# Cdh10 – Cadherin-10, Mus musculus [P70408]

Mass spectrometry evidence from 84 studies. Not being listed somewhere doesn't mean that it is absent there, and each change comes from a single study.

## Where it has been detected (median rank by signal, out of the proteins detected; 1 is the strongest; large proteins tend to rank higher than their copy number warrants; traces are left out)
* hepatoma cells — rank 1600 of 8600 (1 study)
* dentate gyrus — rank 1300 of 4700 (1 study)
* cerebrospinal fluid — rank 920 of 1900 (3 studies, 480 to 1300)
* prefrontal cortex — rank 2400 of 5600 (4 studies, 2200 to 2800)
* cerebral cortex — rank 2700 of 6600 (9 studies, middle half 1500 to 3100)
* frontal cortex — rank 2500 of 5400 (2 studies, 2200 to 2700)
* thalamus — rank 3200 of 8800 (1 study)
* hippocampal CA pyramidal cell layer — rank 2200 of 3800 (1 study)
* olfactory bulb — rank 2600 of 5200 (2 studies, 1700 to 3600)
* brain — rank 2900 of 6000 (24 studies, middle half 2600 to 3600)
* dentate gyrus granule cell layer — rank 2400 of 3700 (1 study)
* striatum — rank 3200 of 6100 (6 studies, 2100 to 3800)
* hippocampus — rank 3000 of 5400 (20 studies, middle half 2600 to 3300)
* liver — rank 4400 of 11000 (1 study)
* cortex — rank 2800 of 4200 (1 study)
* cortical neurons — rank 3600 of 6900 (3 studies, 2700 to 4400)
* kidney — rank 4500 of 11000 (1 study)
* hippocampal neurons — rank 3900 of 7300 (2 studies, 3500 to 4300)
* nucleus accumbens — rank 3500 of 5400 (1 study)
* hypothalamus — rank 4700 of 7100 (2 studies)
* primary neurons — rank 5900 of 9200 (1 study)

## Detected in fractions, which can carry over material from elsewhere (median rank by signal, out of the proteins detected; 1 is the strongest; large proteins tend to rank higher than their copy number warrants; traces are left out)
* 8661 pancreatic cancer cells, culture medium — rank 110 of 2600 (1 study)
* GT1-7 cells, mitochondria — rank 450 of 3400 (1 study)
* cerebral cortex, synaptoneurosomes — rank 1100 of 8600 (1 study)
* cerebral cortex, synaptosomes — rank 1200 of 4800 (1 study)

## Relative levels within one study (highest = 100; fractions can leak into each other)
* cerebral cortex 100, hippocampus 92, cerebellum 44
* brain 100, liver 49, kidney 48
* frontal cortex 100, hippocampus 77, olfactory bulb 59, striatum 50, down to cerebellum 26

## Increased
* 4 weeks vs 1 week of age — brain of C57BL/6J mice — 1.6-fold (n=9)
* Ndufs4 knockout vs non-targeting control — allograft tumors of mouse melanoma cells grown in C57BL/6 mice — 7.8-fold (n=4)

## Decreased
* trametinib plus nintedanib (3 days) vs untreated — secreted proteins in concentrated culture supernatant of mouse 9091 pancreatic cancer cells — 2-fold (n=3)
* BB94 vs DMSO — conditioned medium of cultured pancreatic cancer cells derived from KPCP mouse tumors — 2-fold (n=3)

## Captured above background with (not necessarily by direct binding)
* anti-IgLON5 antibody-induced IgLON5 cluster proximity labeling vs control IgG labeling — primary hippocampal neurons from wild-type neonatal mice cultured to DIV12, biotinylated by antibody-guided proximity labeling — 7.8-fold (n=4)

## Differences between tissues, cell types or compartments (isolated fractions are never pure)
* cerebellum vs hippocampus, males — Mus musculus synaptic membranes — 6.6-fold lower (n=4)
* cerebellum vs frontal cortex — Mus musculus — 3.9-fold lower (n=8)
* kidney vs brain — Mus musculus — 2.1-fold lower (n=2)
* liver vs brain — Mus musculus — 2.1-fold lower (n=2)